== Rab3b Ras-related protein Rab-3B in Rattus norvegicus ==

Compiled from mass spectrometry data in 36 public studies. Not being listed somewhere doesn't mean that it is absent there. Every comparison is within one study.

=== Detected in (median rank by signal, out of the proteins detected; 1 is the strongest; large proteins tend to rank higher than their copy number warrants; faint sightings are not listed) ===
* retina | #150 of 690 (1 study)
* neurointermediate lobe of pituitary | #960 of 7400 (2 studies, 680 to 1200)
* INS-1E cells | #1200 of 10000 (1 study)
* cerebral cortex | #880 of 3900 (1 study)
* spinal cord | #1100 of 4900 (3 studies, 1000 to 2600)
* lateral septum | #980 of 3800 (1 study)
* nucleus accumbens | #1400 of 5900 (2 studies, 930 to 1900)
* medial amygdala | #1300 of 4500 (1 study)
* INS-1 cells | #1400 of 5000 (1 study)
* neocortex | #1300 of 3300 (1 study)
* medial prefrontal cortex | #1700 of 4500 (1 study)
* INS-1 832/13 cells | #1500 of 3200 (1 study)
* hippocampus | #1700 of 4000 (9 studies, middle half 1500 to 1800)
* brain | #1600 of 3300 (8 studies, middle half 1200 to 2100)
* cortical neurons | #2200 of 4700 (1 study)
* frontal cortex | #3300 of 6700 (1 study)
* cultured neuronal cells | #3200 of 6300 (1 study)

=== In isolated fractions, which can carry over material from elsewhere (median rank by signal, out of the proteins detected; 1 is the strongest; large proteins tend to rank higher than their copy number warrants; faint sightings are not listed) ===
* brain, synaptic vesicles | #88 of 2300 (2 studies, 39 to 140)
* INS-1E cells, membranes | #720 of 9300 (1 study)
* INS-1E cells, nucleus | #1300 of 9300 (1 study)
* INS-1E cells, cytoplasm | #2000 of 6800 (1 study)

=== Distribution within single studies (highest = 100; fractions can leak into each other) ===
* brain 100, lung 8
* fractions of INS-1E cells: membranes 100, nucleus 71, whole 55, cytoplasm 29

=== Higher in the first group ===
* hippocampus of 8.5-month-old male rats; NHE6 knockout vs wild type: 1.4-fold (n=7)

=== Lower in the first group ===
* colonic epithelial cells isolated from male Wistar Munich rats; bile acid diet (1% w/w, 10 days) vs control diet: 1.4-fold (n=5)

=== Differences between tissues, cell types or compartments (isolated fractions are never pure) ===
* Rattus norvegicus brain; synaptic vesicle fraction vs synaptosome fraction: 6.4-fold higher (n=3)
* Rattus norvegicus INS-1E cells; cytoplasm vs total lysate: 2.6-fold lower (n=3)
* Rattus norvegicus; liver vs brain: quantified only in brain (n=8, technical repeats)